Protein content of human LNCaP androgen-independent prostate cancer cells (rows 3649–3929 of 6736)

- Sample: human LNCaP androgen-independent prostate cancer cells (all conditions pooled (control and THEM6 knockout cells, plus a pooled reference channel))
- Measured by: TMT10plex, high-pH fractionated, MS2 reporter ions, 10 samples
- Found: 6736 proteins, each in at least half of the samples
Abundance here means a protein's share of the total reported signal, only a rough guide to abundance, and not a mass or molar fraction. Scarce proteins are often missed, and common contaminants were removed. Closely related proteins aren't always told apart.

{"symbol": "ASCC2", "protein": "Activating signal cointegrator 1 complex subunit 2", "abundance (ppm)": 24}
{"symbol": "MT-ATP6", "protein": "ATP synthase F(0) complex subunit a", "abundance (ppm)": 24}
{"symbol": "DYM", "protein": "Dymeclin", "abundance (ppm)": 24}
{"symbol": "AK6", "protein": "Adenylate kinase isoenzyme 6", "abundance (ppm)": 24}
{"symbol": "ALKBH4", "protein": "Alpha-ketoglutarate-dependent dioxygenase alkB homolog 4", "abundance (ppm)": 24}
{"symbol": "PECR", "protein": "Peroxisomal trans-2-enoyl-CoA reductase", "abundance (ppm)": 24}
{"symbol": "TACO1", "protein": "Translational activator of cytochrome c oxidase 1", "abundance (ppm)": 24}
{"symbol": "ARHGEF5", "protein": "Rho guanine nucleotide exchange factor 5", "abundance (ppm)": 24}
{"symbol": "GRAMD1A", "protein": "Protein Aster-A", "abundance (ppm)": 24}
{"symbol": "CAPN5", "protein": "Calpain-5", "abundance (ppm)": 24}
{"symbol": "MAGEA3", "protein": "Melanoma-associated antigen 3", "abundance (ppm)": 24}
{"symbol": "RAB5A", "protein": "Ras-related protein Rab-5A", "abundance (ppm)": 24}
{"symbol": "CALCOCO2", "protein": "Calcium-binding and coiled-coil domain-containing protein 2", "abundance (ppm)": 24}
{"symbol": "SSU72", "protein": "RNA polymerase II subunit A C-terminal domain phosphatase SSU72", "abundance (ppm)": 24}
{"symbol": "MCTS1", "protein": "Malignant T-cell-amplified sequence 1", "abundance (ppm)": 24}
{"symbol": "RSRC1", "protein": "Serine/Arginine-related protein 53", "abundance (ppm)": 24}
{"symbol": "CKS1B", "protein": "Cyclin-dependent kinases regulatory subunit 1", "abundance (ppm)": 24}
{"symbol": "HIGD1A", "protein": "HIG1 domain family member 1A, mitochondrial", "abundance (ppm)": 24}
{"symbol": "TRIM32", "protein": "E3 ubiquitin-protein ligase TRIM32", "abundance (ppm)": 24}
{"symbol": "IFT172", "protein": "Intraflagellar transport protein 172 homolog", "abundance (ppm)": 24}
{"symbol": "ALG10/ALG10B", "protein": "Dol-P-Glc:Glc(2)Man(9)GlcNAc(2)-PP-Dol alpha-1,2-glucosyltransferase", "abundance (ppm)": 24}
{"symbol": "CTTNBP2NL", "protein": "CTTNBP2 N-terminal-like protein", "abundance (ppm)": 24}
{"symbol": "RNF2", "protein": "E3 ubiquitin-protein ligase RING2", "abundance (ppm)": 24}
{"symbol": "LSM3", "protein": "U6 snRNA-associated Sm-like protein LSm3", "abundance (ppm)": 24}
{"symbol": "BPNT2", "protein": "Golgi-resident adenosine 3',5'-bisphosphate 3'-phosphatase", "abundance (ppm)": 24}
{"symbol": "IMPA1", "protein": "Inositol monophosphatase 1", "abundance (ppm)": 24}
{"symbol": "TSEN54", "protein": "tRNA-splicing endonuclease subunit Sen54", "abundance (ppm)": 24}
{"symbol": "METTL14", "protein": "N(6)-adenosine-methyltransferase non-catalytic subunit METTL14", "abundance (ppm)": 24}
{"symbol": "NSMCE3", "protein": "Non-structural maintenance of chromosomes element 3 homolog", "abundance (ppm)": 24}
{"symbol": "GUK1", "protein": "Guanylate kinase", "abundance (ppm)": 24}
{"symbol": "MRPS12", "protein": "Small ribosomal subunit protein uS12m", "abundance (ppm)": 24}
{"symbol": "WDR89", "protein": "WD repeat-containing protein 89", "abundance (ppm)": 24}
{"symbol": "NDUFB9", "protein": "NADH dehydrogenase [ubiquinone] 1 beta subcomplex subunit 9", "abundance (ppm)": 24}
{"symbol": "INO80", "protein": "Chromatin-remodeling ATPase INO80", "abundance (ppm)": 24}
{"symbol": "SGF29", "protein": "SAGA-associated factor 29", "abundance (ppm)": 24}
{"symbol": "CDK4", "protein": "Cyclin-dependent kinase 4", "abundance (ppm)": 23}
{"symbol": "COASY", "protein": "Bifunctional coenzyme A synthase", "abundance (ppm)": 23}
{"symbol": "AURKAIP1", "protein": "Small ribosomal subunit protein mS38", "abundance (ppm)": 23}
{"symbol": "NRM", "protein": "Nurim", "abundance (ppm)": 23}
{"symbol": "RBM33", "protein": "RNA-binding protein 33", "abundance (ppm)": 23}
{"symbol": "ECT2", "protein": "Protein ECT2", "abundance (ppm)": 23}
{"symbol": "CCDC59", "protein": "Thyroid transcription factor 1-associated protein 26", "abundance (ppm)": 23}
{"symbol": "SLC1A4", "protein": "Neutral amino acid transporter A", "abundance (ppm)": 23}
{"symbol": "SRA1", "protein": "Steroid receptor RNA activator 1", "abundance (ppm)": 23}
{"symbol": "ADPGK", "protein": "ADP-dependent glucokinase", "abundance (ppm)": 23}
{"symbol": "AHCYL2", "protein": "Adenosylhomocysteinase 3", "abundance (ppm)": 23}
{"symbol": "CLNS1A", "protein": "Methylosome subunit pICln", "abundance (ppm)": 23}
{"symbol": "KLC4", "protein": "Kinesin light chain 4", "abundance (ppm)": 23}
{"symbol": "ABCC4", "protein": "ATP-binding cassette sub-family C member 4", "abundance (ppm)": 23}
{"symbol": "MAN2A1", "protein": "Alpha-mannosidase 2", "abundance (ppm)": 23}
{"symbol": "L2HGDH", "protein": "L-2-hydroxyglutarate dehydrogenase, mitochondrial", "abundance (ppm)": 23}
{"symbol": "WRAP53", "protein": "Telomerase Cajal body protein 1", "abundance (ppm)": 23}
{"symbol": "OSBPL8", "protein": "Oxysterol-binding protein-related protein 8", "abundance (ppm)": 23}
{"symbol": "KCTD18", "protein": "BTB/POZ domain-containing protein KCTD18", "abundance (ppm)": 23}
{"symbol": "UBE2A", "protein": "Ubiquitin-conjugating enzyme E2 A", "abundance (ppm)": 23}
{"symbol": "BOLA1", "protein": "BolA-like protein 1", "abundance (ppm)": 23}
{"symbol": "DYNLRB1/DYNLRB2", "protein": "Dynein light chain roadblock-type 1", "abundance (ppm)": 23}
{"symbol": "FAM83D", "protein": "Protein FAM83D", "abundance (ppm)": 23}
{"symbol": "SP1", "protein": "Transcription factor Sp1", "abundance (ppm)": 23}
{"symbol": "EFNA5", "protein": "Ephrin-A5", "abundance (ppm)": 23}
{"symbol": "PINX1", "protein": "PIN2/TERF1-interacting telomerase inhibitor 1", "abundance (ppm)": 23}
{"symbol": "IMPA2", "protein": "Inositol monophosphatase 2", "abundance (ppm)": 23}
{"symbol": "QTRT1", "protein": "Queuine tRNA-ribosyltransferase catalytic subunit 1", "abundance (ppm)": 23}
{"symbol": "MOSPD2", "protein": "Motile sperm domain-containing protein 2", "abundance (ppm)": 23}
{"symbol": "TERF2IP", "protein": "Telomeric repeat-binding factor 2-interacting protein 1", "abundance (ppm)": 23}
{"symbol": "MRPL32", "protein": "Large ribosomal subunit protein bL32m", "abundance (ppm)": 23}
{"symbol": "NKTR", "protein": "NK-tumor recognition protein", "abundance (ppm)": 23}
{"symbol": "GMEB2", "protein": "Glucocorticoid modulatory element-binding protein 2", "abundance (ppm)": 23}
{"symbol": "MRPS11", "protein": "Small ribosomal subunit protein uS11m", "abundance (ppm)": 23}
{"symbol": "MEF2D", "protein": "Myocyte-specific enhancer factor 2D", "abundance (ppm)": 23}
{"symbol": "POLR1G", "protein": "DNA-directed RNA polymerase I subunit RPA34", "abundance (ppm)": 23}
{"symbol": "RPUSD2", "protein": "Pseudouridylate synthase RPUSD2", "abundance (ppm)": 23}
{"symbol": "RPUSD4", "protein": "Pseudouridylate synthase RPUSD4, mitochondrial", "abundance (ppm)": 23}
{"symbol": "RBKS", "protein": "Ribokinase", "abundance (ppm)": 23}
{"symbol": "PRR36", "protein": "Proline-rich protein 36", "abundance (ppm)": 23}
{"symbol": "AGPAT5", "protein": "1-acyl-sn-glycerol-3-phosphate acyltransferase epsilon", "abundance (ppm)": 23}
{"symbol": "NAALADL2", "protein": "Inactive N-acetylated-alpha-linked acidic dipeptidase-like protein 2", "abundance (ppm)": 23}
{"symbol": "FBXO28", "protein": "F-box only protein 28", "abundance (ppm)": 23}
{"symbol": "ATF7", "protein": "Cyclic AMP-dependent transcription factor ATF-7", "abundance (ppm)": 23}
{"symbol": "WLS", "protein": "Protein wntless homolog", "abundance (ppm)": 23}
{"symbol": "ISG20L2", "protein": "Interferon-stimulated 20 kDa exonuclease-like 2", "abundance (ppm)": 23}
{"symbol": "MICOS13", "protein": "MICOS complex subunit MIC13", "abundance (ppm)": 23}
{"symbol": "LIN54", "protein": "Protein lin-54 homolog", "abundance (ppm)": 23}
{"symbol": "USP22", "protein": "Ubiquitin carboxyl-terminal hydrolase 22", "abundance (ppm)": 23}
{"symbol": "VPS33A", "protein": "Vacuolar protein sorting-associated protein 33A", "abundance (ppm)": 23}
{"symbol": "PLEKHF2", "protein": "Pleckstrin homology domain-containing family F member 2", "abundance (ppm)": 23}
{"symbol": "DNAJB14", "protein": "DnaJ homolog subfamily B member 14", "abundance (ppm)": 23}
{"symbol": "SAPCD2", "protein": "Suppressor APC domain-containing protein 2", "abundance (ppm)": 23}
{"symbol": "COPS3", "protein": "COP9 signalosome complex subunit 3", "abundance (ppm)": 23}
{"symbol": "EXD2", "protein": "Exonuclease 3'-5' domain-containing protein 2", "abundance (ppm)": 23}
{"symbol": "GGPS1", "protein": "Geranylgeranyl pyrophosphate synthase", "abundance (ppm)": 23}
{"symbol": "VTI1A", "protein": "Vesicle transport through interaction with t-SNAREs homolog 1A", "abundance (ppm)": 23}
{"symbol": "MAP7D3", "protein": "MAP7 domain-containing protein 3", "abundance (ppm)": 23}
{"symbol": "KIF15", "protein": "Kinesin-like protein KIF15", "abundance (ppm)": 23}
{"symbol": "SEC24B", "protein": "Protein transport protein Sec24B", "abundance (ppm)": 23}
{"symbol": "SETD1A", "protein": "Histone-lysine N-methyltransferase SETD1A", "abundance (ppm)": 23}
{"symbol": "CEP41", "protein": "Centrosomal protein of 41 kDa", "abundance (ppm)": 23}
{"symbol": "NEK7", "protein": "Serine/threonine-protein kinase Nek7", "abundance (ppm)": 23}
{"symbol": "TTI1", "protein": "TELO2-interacting protein 1 homolog", "abundance (ppm)": 23}
{"symbol": "PRKACB", "protein": "cAMP-dependent protein kinase catalytic subunit beta", "abundance (ppm)": 23}
{"symbol": "RHOA", "protein": "Transforming protein RhoA", "abundance (ppm)": 23}
{"symbol": "HERC4", "protein": "Probable E3 ubiquitin-protein ligase HERC4", "abundance (ppm)": 23}
{"symbol": "ARHGEF18", "protein": "Rho guanine nucleotide exchange factor 18", "abundance (ppm)": 23}
{"symbol": "ALKBH5", "protein": "RNA demethylase ALKBH5", "abundance (ppm)": 23}
{"symbol": "TRABD", "protein": "TraB domain-containing protein", "abundance (ppm)": 22}
{"symbol": "RAB25", "protein": "Ras-related protein Rab-25", "abundance (ppm)": 22}
{"symbol": "ZMAT2", "protein": "Zinc finger matrin-type protein 2", "abundance (ppm)": 22}
{"symbol": "RBM7", "protein": "RNA-binding protein 7", "abundance (ppm)": 22}
{"symbol": "NDUFAF1", "protein": "Complex I intermediate-associated protein 30, mitochondrial", "abundance (ppm)": 22}
{"symbol": "WWOX", "protein": "WW domain-containing oxidoreductase", "abundance (ppm)": 22}
{"symbol": "ARID5B", "protein": "AT-rich interactive domain-containing protein 5B", "abundance (ppm)": 22}
{"symbol": "LRRC42", "protein": "Leucine-rich repeat-containing protein 42", "abundance (ppm)": 22}
{"symbol": "TSEN34", "protein": "tRNA-splicing endonuclease subunit Sen34", "abundance (ppm)": 22}
{"symbol": "ARIH1", "protein": "E3 ubiquitin-protein ligase ARIH1", "abundance (ppm)": 22}
{"symbol": "LIMS1", "protein": "LIM and senescent cell antigen-like-containing domain protein 1", "abundance (ppm)": 22}
{"symbol": "SENP2", "protein": "Sentrin-specific protease 2", "abundance (ppm)": 22}
{"symbol": "BUB1B", "protein": "Mitotic checkpoint serine/threonine-protein kinase BUB1 beta", "abundance (ppm)": 22}
{"symbol": "AGTRAP", "protein": "Type-1 angiotensin II receptor-associated protein", "abundance (ppm)": 22}
{"symbol": "HIRA", "protein": "Protein HIRA", "abundance (ppm)": 22}
{"symbol": "USP3", "protein": "Ubiquitin carboxyl-terminal hydrolase 3", "abundance (ppm)": 22}
{"symbol": "MRM1", "protein": "rRNA methyltransferase 1, mitochondrial", "abundance (ppm)": 22}
{"symbol": "PML", "protein": "Protein PML", "abundance (ppm)": 22}
{"symbol": "NDUFA5", "protein": "NADH dehydrogenase [ubiquinone] 1 alpha subcomplex subunit 5", "abundance (ppm)": 22}
{"symbol": "UBE2J1", "protein": "Ubiquitin-conjugating enzyme E2 J1", "abundance (ppm)": 22}
{"symbol": "WDR91", "protein": "WD repeat-containing protein 91", "abundance (ppm)": 22}
{"symbol": "EIF2AK4", "protein": "eIF-2-alpha kinase GCN2", "abundance (ppm)": 22}
{"symbol": "INTS9", "protein": "Integrator complex subunit 9", "abundance (ppm)": 22}
{"symbol": "HMGB3", "protein": "High mobility group protein B3", "abundance (ppm)": 22}
{"symbol": "METTL5", "protein": "rRNA N(6)-adenosine-methyltransferase METTL5", "abundance (ppm)": 22}
{"symbol": "BRAP", "protein": "BRCA1-associated protein", "abundance (ppm)": 22}
{"symbol": "GATAD1", "protein": "GATA zinc finger domain-containing protein 1", "abundance (ppm)": 22}
{"symbol": "DCTN6", "protein": "Dynactin subunit 6", "abundance (ppm)": 22}
{"symbol": "C2orf49", "protein": "Ashwin", "abundance (ppm)": 22}
{"symbol": "CLASRP", "protein": "CLK4-associating serine/arginine rich protein", "abundance (ppm)": 22}
{"symbol": "CSTF2T", "protein": "Cleavage stimulation factor subunit 2 tau variant", "abundance (ppm)": 22}
{"symbol": "EXOSC5", "protein": "Exosome complex component RRP46", "abundance (ppm)": 22}
{"symbol": "L1RE1", "protein": "LINE-1 retrotransposable element ORF1 protein", "abundance (ppm)": 22}
{"symbol": "MKLN1", "protein": "Muskelin", "abundance (ppm)": 22}
{"symbol": "UBFD1", "protein": "Ubiquitin domain-containing protein UBFD1", "abundance (ppm)": 22}
{"symbol": "NUB1", "protein": "NEDD8 ultimate buster 1", "abundance (ppm)": 22}
{"symbol": "DAXX", "protein": "Death domain-associated protein 6", "abundance (ppm)": 22}
{"symbol": "EPHX2", "protein": "Bifunctional epoxide hydrolase 2", "abundance (ppm)": 22}
{"symbol": "PHLDB1", "protein": "Pleckstrin homology-like domain family B member 1", "abundance (ppm)": 22}
{"symbol": "ZFYVE16", "protein": "Zinc finger FYVE domain-containing protein 16", "abundance (ppm)": 22}
{"symbol": "RING1", "protein": "E3 ubiquitin-protein ligase RING1", "abundance (ppm)": 22}
{"symbol": "ZNF706", "protein": "Zinc finger protein 706", "abundance (ppm)": 22}
{"symbol": "SFXN2", "protein": "Sideroflexin-2", "abundance (ppm)": 22}
{"symbol": "INTS12", "protein": "Integrator complex subunit 12", "abundance (ppm)": 22}
{"symbol": "BLOC1S1", "protein": "Biogenesis of lysosome-related organelles complex 1 subunit 1", "abundance (ppm)": 22}
{"symbol": "RAP2C", "protein": "Ras-related protein Rap-2c", "abundance (ppm)": 22}
{"symbol": "ZC3H7A", "protein": "Zinc finger CCCH domain-containing protein 7A", "abundance (ppm)": 22}
{"symbol": "CANT1", "protein": "Soluble calcium-activated nucleotidase 1", "abundance (ppm)": 22}
{"symbol": "CTSZ", "protein": "Cathepsin Z", "abundance (ppm)": 22}
{"symbol": "EPHB3", "protein": "Ephrin type-B receptor 3", "abundance (ppm)": 22}
{"symbol": "HYPK", "protein": "Huntingtin-interacting protein K", "abundance (ppm)": 22}
{"symbol": "TANK", "protein": "TRAF family member-associated NF-kappa-B activator", "abundance (ppm)": 22}
{"symbol": "TLCD3A", "protein": "TLC domain-containing protein 3A", "abundance (ppm)": 22}
{"symbol": "UBXN2B", "protein": "UBX domain-containing protein 2B", "abundance (ppm)": 22}
{"symbol": "MYO1B", "protein": "Unconventional myosin-Ib", "abundance (ppm)": 22}
{"symbol": "NLRP2", "protein": "NACHT, LRR and PYD domains-containing protein 2", "abundance (ppm)": 22}
{"symbol": "DNAJC10", "protein": "DnaJ homolog subfamily C member 10", "abundance (ppm)": 22}
{"symbol": "FAIM", "protein": "Fas apoptotic inhibitory molecule 1", "abundance (ppm)": 22}
{"symbol": "STAT2", "protein": "Signal transducer and activator of transcription 2", "abundance (ppm)": 22}
{"symbol": "UBQLN4", "protein": "Ubiquilin-4", "abundance (ppm)": 22}
{"symbol": "THEM4", "protein": "Acyl-coenzyme A thioesterase THEM4", "abundance (ppm)": 22}
{"symbol": "P4HA2", "protein": "Prolyl 4-hydroxylase subunit alpha-2", "abundance (ppm)": 22}
{"symbol": "RBFOX2/RBFOX1", "protein": "RNA binding protein fox-1 homolog 2", "abundance (ppm)": 22}
{"symbol": "POP4", "protein": "Ribonuclease P protein subunit p29", "abundance (ppm)": 22}
{"symbol": "PTK7", "protein": "Inactive tyrosine-protein kinase 7", "abundance (ppm)": 22}
{"symbol": "COMMD7", "protein": "COMM domain-containing protein 7", "abundance (ppm)": 22}
{"symbol": "UHRF1", "protein": "E3 ubiquitin-protein ligase UHRF1", "abundance (ppm)": 22}
{"symbol": "HELLS", "protein": "Lymphoid-specific helicase", "abundance (ppm)": 21}
{"symbol": "TMEM192", "protein": "Transmembrane protein 192", "abundance (ppm)": 21}
{"symbol": "CEP43", "protein": "Centrosomal protein 43", "abundance (ppm)": 21}
{"symbol": "NDUFA13", "protein": "NADH dehydrogenase [ubiquinone] 1 alpha subcomplex subunit 13", "abundance (ppm)": 21}
{"symbol": "MTMR9", "protein": "Myotubularin-related protein 9", "abundance (ppm)": 21}
{"symbol": "RIOK3", "protein": "Serine/threonine-protein kinase RIO3", "abundance (ppm)": 21}
{"symbol": "TMED5", "protein": "Transmembrane emp24 domain-containing protein 5", "abundance (ppm)": 21}
{"symbol": "CENPE", "protein": "Centromere-associated protein E", "abundance (ppm)": 21}
{"symbol": "MLYCD", "protein": "Malonyl-CoA decarboxylase, mitochondrial", "abundance (ppm)": 21}
{"symbol": "CETN2", "protein": "Centrin-2", "abundance (ppm)": 21}
{"symbol": "MCM3AP", "protein": "Germinal-center associated nuclear protein", "abundance (ppm)": 21}
{"symbol": "UAP1L1", "protein": "UDP-N-acetylhexosamine pyrophosphorylase-like protein 1", "abundance (ppm)": 21}
{"symbol": "MIF", "protein": "Macrophage migration inhibitory factor", "abundance (ppm)": 21}
{"symbol": "KANK2", "protein": "KN motif and ankyrin repeat domain-containing protein 2", "abundance (ppm)": 21}
{"symbol": "LENG8", "protein": "Leukocyte receptor cluster member 8", "abundance (ppm)": 21}
{"symbol": "DHRS1", "protein": "Dehydrogenase/reductase SDR family member 1", "abundance (ppm)": 21}
{"symbol": "XPO6", "protein": "Exportin-6", "abundance (ppm)": 21}
{"symbol": "WASHC4", "protein": "WASH complex subunit 4", "abundance (ppm)": 21}
{"symbol": "ANAPC1", "protein": "Anaphase-promoting complex subunit 1", "abundance (ppm)": 21}
{"symbol": "PMS1", "protein": "PMS1 protein homolog 1", "abundance (ppm)": 21}
{"symbol": "OPA3", "protein": "Optic atrophy 3 protein", "abundance (ppm)": 21}
{"symbol": "ZDHHC5", "protein": "Palmitoyltransferase ZDHHC5", "abundance (ppm)": 21}
{"symbol": "STX16", "protein": "Syntaxin-16", "abundance (ppm)": 21}
{"symbol": "NDUFB1", "protein": "NADH dehydrogenase [ubiquinone] 1 beta subcomplex subunit 1", "abundance (ppm)": 21}
{"symbol": "NSMCE1", "protein": "Non-structural maintenance of chromosomes element 1 homolog", "abundance (ppm)": 21}
{"symbol": "ZNF318", "protein": "Zinc finger protein 318", "abundance (ppm)": 21}
{"symbol": "PKP4", "protein": "Plakophilin-4", "abundance (ppm)": 21}
{"symbol": "NABP2/NABP1", "protein": "SOSS complex subunit B1", "abundance (ppm)": 21}
{"symbol": "PRELID1", "protein": "PRELI domain-containing protein 1, mitochondrial", "abundance (ppm)": 21}
{"symbol": "CD59", "protein": "CD59 glycoprotein", "abundance (ppm)": 21}
{"symbol": "CPAP", "protein": "Centrosomal P4.1-associated protein", "abundance (ppm)": 21}
{"symbol": "TTC21B", "protein": "Tetratricopeptide repeat protein 21B", "abundance (ppm)": 21}
{"symbol": "CRELD1", "protein": "Protein disulfide isomerase CRELD1", "abundance (ppm)": 21}
{"symbol": "ANAPC7", "protein": "Anaphase-promoting complex subunit 7", "abundance (ppm)": 21}
{"symbol": "FCSK", "protein": "L-fucose kinase", "abundance (ppm)": 21}
{"symbol": "COPS7B", "protein": "COP9 signalosome complex subunit 7b", "abundance (ppm)": 21}
{"symbol": "POLR3C", "protein": "DNA-directed RNA polymerase III subunit RPC3", "abundance (ppm)": 21}
{"symbol": "KDSR", "protein": "3-ketodihydrosphingosine reductase", "abundance (ppm)": 21}
{"symbol": "YJU2", "protein": "Splicing factor YJU2", "abundance (ppm)": 21}
{"symbol": "MARS2", "protein": "Methionine--tRNA ligase, mitochondrial", "abundance (ppm)": 21}
{"symbol": "TYMS", "protein": "Thymidylate synthase", "abundance (ppm)": 21}
{"symbol": "VEZT", "protein": "Vezatin", "abundance (ppm)": 21}
{"symbol": "ACOT9", "protein": "Acyl-coenzyme A thioesterase 9, mitochondrial", "abundance (ppm)": 21}
{"symbol": "SMPDL3B", "protein": "Acid sphingomyelinase-like phosphodiesterase 3b", "abundance (ppm)": 21}
{"symbol": "SAAL1", "protein": "Protein SAAL1", "abundance (ppm)": 21}
{"symbol": "PCDH1", "protein": "Protocadherin-1", "abundance (ppm)": 21}
{"symbol": "NCAPH2", "protein": "Condensin-2 complex subunit H2", "abundance (ppm)": 21}
{"symbol": "YEATS2", "protein": "YEATS domain-containing protein 2", "abundance (ppm)": 21}
{"symbol": "MAP2K7", "protein": "Dual specificity mitogen-activated protein kinase kinase 7", "abundance (ppm)": 21}
{"symbol": "RRAGA", "protein": "Ras-related GTP-binding protein A", "abundance (ppm)": 21}
{"symbol": "TBL1XR1", "protein": "F-box-like/WD repeat-containing protein TBL1XR1", "abundance (ppm)": 21}
{"symbol": "PEX16", "protein": "Peroxisomal membrane protein PEX16", "abundance (ppm)": 21}
{"symbol": "RIPOR1", "protein": "Rho family-interacting cell polarization regulator 1", "abundance (ppm)": 21}
{"symbol": "GPSM1", "protein": "G-protein-signaling modulator 1", "abundance (ppm)": 21}
{"symbol": "CUEDC2", "protein": "CUE domain-containing protein 2", "abundance (ppm)": 21}
{"symbol": "D2HGDH", "protein": "D-2-hydroxyglutarate dehydrogenase, mitochondrial", "abundance (ppm)": 21}
{"symbol": "ITFG1", "protein": "T-cell immunomodulatory protein", "abundance (ppm)": 21}
{"symbol": "TAB1", "protein": "TGF-beta-activated kinase 1 and MAP3K7-binding protein 1", "abundance (ppm)": 21}
{"symbol": "NOL9", "protein": "Polynucleotide 5'-hydroxyl-kinase NOL9", "abundance (ppm)": 21}
{"symbol": "TYW1", "protein": "S-adenosyl-L-methionine-dependent tRNA 4-demethylwyosine synthase TYW1", "abundance (ppm)": 21}
{"symbol": "CAPN7", "protein": "Calpain-7", "abundance (ppm)": 21}
{"symbol": "PIGO", "protein": "GPI ethanolamine phosphate transferase 3, catalytic subunit", "abundance (ppm)": 21}
{"symbol": "RANBP9", "protein": "Ran-binding protein 9", "abundance (ppm)": 21}
{"symbol": "CCDC85C", "protein": "Coiled-coil domain-containing protein 85C", "abundance (ppm)": 21}
{"symbol": "C8orf33", "protein": "UPF0488 protein C8orf33", "abundance (ppm)": 21}
{"symbol": "MBTD1", "protein": "MBT domain-containing protein 1", "abundance (ppm)": 21}
{"symbol": "UXT", "protein": "Protein UXT", "abundance (ppm)": 20}
{"symbol": "REPIN1", "protein": "DNA-binding protein REPIN1", "abundance (ppm)": 20}
{"symbol": "SHARPIN", "protein": "Sharpin", "abundance (ppm)": 20}
{"symbol": "PPOX", "protein": "Protoporphyrinogen oxidase", "abundance (ppm)": 20}
{"symbol": "COMMD3", "protein": "COMM domain-containing protein 3", "abundance (ppm)": 20}
{"symbol": "NAT1", "protein": "Arylamine N-acetyltransferase 1", "abundance (ppm)": 20}
{"symbol": "ARID4B", "protein": "AT-rich interactive domain-containing protein 4B", "abundance (ppm)": 20}
{"symbol": "HEATR5A", "protein": "HEAT repeat-containing protein 5A", "abundance (ppm)": 20}
{"symbol": "PON2", "protein": "Serum paraoxonase/arylesterase 2", "abundance (ppm)": 20}
{"symbol": "LATS1", "protein": "Serine/threonine-protein kinase LATS1", "abundance (ppm)": 20}
{"symbol": "DNAJC25", "protein": "DnaJ homolog subfamily C member 25", "abundance (ppm)": 20}
{"symbol": "NMNAT1", "protein": "Nicotinamide/nicotinic acid mononucleotide adenylyltransferase 1", "abundance (ppm)": 20}
{"symbol": "CDC42BPA", "protein": "Serine/threonine-protein kinase MRCK alpha", "abundance (ppm)": 20}
{"symbol": "NCBP2", "protein": "Nuclear cap-binding protein subunit 2", "abundance (ppm)": 20}
{"symbol": "RAB8B", "protein": "Ras-related protein Rab-8B", "abundance (ppm)": 20}
{"symbol": "NSUN4", "protein": "5-cytosine rRNA methyltransferase NSUN4", "abundance (ppm)": 20}
{"symbol": "MRPL52", "protein": "Large ribosomal subunit protein mL52", "abundance (ppm)": 20}
{"symbol": "ORC5", "protein": "Origin recognition complex subunit 5", "abundance (ppm)": 20}
{"symbol": "FNDC3A", "protein": "Fibronectin type-III domain-containing protein 3A", "abundance (ppm)": 20}
{"symbol": "PARL", "protein": "Presenilin-associated rhomboid-like protein, mitochondrial", "abundance (ppm)": 20}
{"symbol": "ACOX2", "protein": "Peroxisomal acyl-coenzyme A oxidase 2", "abundance (ppm)": 20}
{"symbol": "RNF10", "protein": "E3 ubiquitin-protein ligase RNF10", "abundance (ppm)": 20}
{"symbol": "DDHD2", "protein": "Triacylglycerol hydrolase DDHD2", "abundance (ppm)": 20}
{"symbol": "FNTA", "protein": "Protein farnesyltransferase/geranylgeranyltransferase type-1 subunit alpha", "abundance (ppm)": 20}
{"symbol": "DIAPH3", "protein": "Protein diaphanous homolog 3", "abundance (ppm)": 20}
{"symbol": "IKBKG", "protein": "NF-kappa-B essential modulator", "abundance (ppm)": 20}
{"symbol": "DDX51", "protein": "ATP-dependent RNA helicase DDX51", "abundance (ppm)": 20}
{"symbol": "BDH1", "protein": "D-beta-hydroxybutyrate dehydrogenase, mitochondrial", "abundance (ppm)": 20}
{"symbol": "TAP1", "protein": "Antigen peptide transporter 1", "abundance (ppm)": 20}
{"symbol": "MLST8", "protein": "Target of rapamycin complex subunit LST8", "abundance (ppm)": 20}
{"symbol": "GNA11/GNA14", "protein": "Guanine nucleotide-binding protein subunit alpha-11", "abundance (ppm)": 20}
{"symbol": "FSAF1", "protein": "40S small subunit processome assembly factor 1", "abundance (ppm)": 20}
{"symbol": "PRKAB2", "protein": "5'-AMP-activated protein kinase subunit beta-2", "abundance (ppm)": 20}
{"symbol": "GKAP1", "protein": "G kinase-anchoring protein 1", "abundance (ppm)": 20}
{"symbol": "NUDT16L1", "protein": "Tudor-interacting repair regulator protein", "abundance (ppm)": 20}
{"symbol": "ACOX3", "protein": "Peroxisomal acyl-coenzyme A oxidase 3", "abundance (ppm)": 20}
{"symbol": "MAPK8", "protein": "Mitogen-activated protein kinase 8", "abundance (ppm)": 20}
{"symbol": "YEATS4", "protein": "YEATS domain-containing protein 4", "abundance (ppm)": 20}
{"symbol": "NDUFB7", "protein": "NADH dehydrogenase [ubiquinone] 1 beta subcomplex subunit 7", "abundance (ppm)": 20}
{"symbol": "OTUD4", "protein": "OTU domain-containing protein 4", "abundance (ppm)": 20}
{"symbol": "KIF20A", "protein": "Kinesin-like protein KIF20A", "abundance (ppm)": 20}
{"symbol": "SNX4", "protein": "Sorting nexin-4", "abundance (ppm)": 20}
{"symbol": "NDUFA11", "protein": "NADH dehydrogenase [ubiquinone] 1 alpha subcomplex subunit 11", "abundance (ppm)": 20}
{"symbol": "MTG1", "protein": "Mitochondrial ribosome-associated GTPase 1", "abundance (ppm)": 20}